**Pannexin-1 (Panx1) in Mus musculus**

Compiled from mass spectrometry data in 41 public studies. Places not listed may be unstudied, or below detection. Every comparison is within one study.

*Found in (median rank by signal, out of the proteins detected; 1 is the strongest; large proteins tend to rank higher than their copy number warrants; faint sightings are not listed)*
• cytotoxic T cells — #1200 of 6800 (2 studies, 1100 to 1200)
• primary neurons — #2000 of 9200 (1 study)
• cortical neurons — #1900 of 6500 (4 studies, 1900 to 3600)
• embryonic cerebral cortex — #2100 of 6200 (2 studies, 1400 to 2700)
• cultured hippocampal neurons — #1800 of 4400 (1 study)
• hippocampal neurons — #2800 of 8000 (1 study)
• cortical neurons (Mus musculus with West Nile virus) — #2500 of 4800 (1 study)
• C2C12 cells — #3300 of 7200 (1 study)
• nucleus accumbens — #3000 of 5400 (1 study)
• cortical cultures (Mus musculus with Human alphaherpesvirus 1) — #2700 of 4100 (1 study)
• embryo head — #4200 of 7400 (1 study)
• small intestine — #4300 of 6900 (1 study)
• CD8+ T cells — #4800 of 7500 (2 studies, 4000 to 5500)
• colon epithelial cells — #4700 of 7300 (2 studies, 4600 to 4900)
• colon — #5000 of 7500 (1 study)
• striatum — #5800 of 8800 (1 study)

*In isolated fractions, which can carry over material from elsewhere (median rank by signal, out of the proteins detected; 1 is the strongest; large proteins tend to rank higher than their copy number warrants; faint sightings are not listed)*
• frontal cortex, synaptosomes — #740 of 3100 (1 study)
• cortical neuron neurites, neurites — #1100 of 4500 (1 study)
• cortical neuron soma, soma — #1700 of 5800 (1 study)

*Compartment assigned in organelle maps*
• plasma membrane — cortical neurons, primary neurons

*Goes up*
• LPS and IL-4 (24 h) vs naive — CD19+ B cells sorted from lymph nodes of adult C57BL/6 mice — 3.4-fold (n=3)
• anti-CD40 + IL-4 (40 h) vs naive — B cells purified from lymph nodes of adult C57BL/6 mice — 2.7-fold (n=3)
• anti-IgM + IL-4 (40 h) vs naive — B cells purified from lymph nodes of adult C57BL/6 mice — 1.7-fold (n=3)
• Compound 27 Elovl1 inhibitor (7 days) vs vehicle — membrane fraction of bone marrow cells from INR leukemic mice co-cultured with bone marrow endothelial cells — 1.5-fold (n=3)
• leukemia with heterozygous mutant IL7R vs control pro/pre-B cells — sorted CD45-intermediate B220-intermediate IgM-negative pro- and pre-B cell precursors from bone marrow of mice — 2.2-fold (n=3)
• CD3/CD28 stimulation for 48 h vs not stimulated, Foxk1 knockout — CD8+ T cells from wild-type mice — 2.1-fold (n=4)
• hepatocyte-specific Atg7 knockout vs control — cytoplasmic fraction of livers from 3-month-old C57BL/6 mice — 4.6-fold
• E15.5 vs E14 — neocortex lysate of CD-1 mice — 2.8-fold (n=3)
• pathogenic Th2 (TSLP + anti-GITR) vs classical Th2 polarisation, in HDAC1 knockout cells — in vitro polarised CD4+ T cells from spleen and lymph nodes of mice — 1.3-fold (n=4)

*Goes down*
• 4 weeks vs 1 week of age — brain of C57BL/6J mice — 6.2-fold (n=9)
• p62 S351A knock-in vs p62 wild type, both with hepatocyte Atg7 knockout — cytoplasmic fraction of livers from 3-month-old C57BL/6 mice — 10-fold
• p62 T352A knock-in vs p62 wild type, both with hepatocyte Atg7 knockout — cytoplasmic fraction of livers from 3-month-old C57BL/6 mice — 6.9-fold
• Ndufs4 knockout vs non-targeting control — allograft tumors of mouse melanoma cells grown in C57BL/6 mice — 1.6-fold (n=4)
• early pachytene vs zygotene spermatocytes — sorted male germ cells from mouse testis — 2.3-fold (n=3)

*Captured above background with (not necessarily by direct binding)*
• APEX2-CDK3 proximity labeling vs control AAV — biotin-phenol proximity-labeled streptavidin pull-downs from AAV-infected primary mouse cortical neurons — 3.7-fold (n=3)

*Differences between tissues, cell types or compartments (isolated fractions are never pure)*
• brain capillary fraction vs whole brain lysate — Mus musculus — 8.6-fold lower (n=4)
• nucleus vs cytosol — mouse neural stem cells — 1.8-fold higher (n=4)
• TIS vs parental cell lysate — Mus musculus T-cell blasts — 8.4-fold higher (n=3)
• exosomes vs parental cell lysate — Mus musculus T-cell blasts — 6.7-fold higher (n=3)
• TIS vs parental cell lysate — Mus musculus T-cell blasts — 14-fold higher (n=3)
• exosomes vs parental cell lysate — Mus musculus T-cell blasts — 12-fold higher (n=3)

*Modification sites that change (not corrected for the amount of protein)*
• S405 phosphorylation (Q9JIP4): human ULK1 re-expression vs vector control, both starved in HBSS — ULK1/ULK2 double knockout mouse embryonic fibroblasts — 6.9-fold higher (n=5)
• Y10 phosphorylation (Q9JIP4): Fgfr2 lacking exon 18 overexpression vs GFP — mouse NMuMG mammary epithelial cells stably expressing the indicated construct — quantified only in Fgfr2-dE18 (n=4)
• Y10 phosphorylation (Q9JIP4): Fgfr2 lacking exon 18 vs full-length Fgfr2 — mouse NMuMG mammary epithelial cells stably expressing the indicated construct — quantified only in Fgfr2-dE18 (n=4)